Title: N2-Methylguanosine

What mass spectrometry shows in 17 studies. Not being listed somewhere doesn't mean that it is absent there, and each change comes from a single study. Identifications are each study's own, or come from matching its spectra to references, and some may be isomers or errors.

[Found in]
- blood plasma (Homo sapiens): 4 studies
- urine (Homo sapiens): 3 studies
- blood serum (Homo sapiens): 1 study
- liver (Homo sapiens): 1 study
- jejunum lumen (Homo sapiens): 1 study
- cerebrospinal fluid (Homo sapiens): 1 study
- cultured cells (Methanococcus maripaludis): 1 study
- lung (Mus musculus): 1 study
- blood serum (Mus musculus): 1 study
- cecal contents (Mus musculus): 1 study
- cecal contents (Mus musculus with Eggerthella lenta): 1 study
- large intestine contents (Mus musculus): 1 study
- large intestine contents (Mus musculus with Eggerthella lenta): 1 study
- small intestine contents (Mus musculus): 1 study
- small intestine contents (Mus musculus with Eggerthella lenta): 1 study
- leaf (Oryza sativa): 1 study
- fruit (Phoenix dactylifera): 1 study
- cultured cells (Thermococcus kodakarensis): 1 study
- cultured cells (Thermococcus sp. AM4): 1 study

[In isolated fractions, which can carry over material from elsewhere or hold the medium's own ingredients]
- cultured cells, mRNA-enriched RNA (Thermococcus sp. AM4): 1 study

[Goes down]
- ozone vs air, both on control water — lung tissue of adult male C57BL/6J mice — 3.7x (n=8)
- ozone vs air, both on antibiotic water — lung tissue of adult male C57BL/6J mice — 2.5x (n=7)